# Chaperonin GroEL (groEL), Bacteroides thetaiotaomicron

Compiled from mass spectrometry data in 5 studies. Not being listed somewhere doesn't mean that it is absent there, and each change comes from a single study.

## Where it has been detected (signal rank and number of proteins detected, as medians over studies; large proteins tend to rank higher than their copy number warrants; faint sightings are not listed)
- cultured cells (Bacteroides thetaiotaomicron with Agathobacter rectalis): #2 of 2000 (1 study)
- cultured cells: #10 of 1900 (4 studies, 3 to 57)

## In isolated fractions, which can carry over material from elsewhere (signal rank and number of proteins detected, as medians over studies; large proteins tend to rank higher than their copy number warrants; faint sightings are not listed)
- cultured cells, membranes: #140 of 3200 (1 study)

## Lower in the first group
- whole cells of Bacteroides thetaiotaomicron VPI-5482; rokA deletion in ppGpp0 background vs ppGpp0 alone: 1.6× (n=6)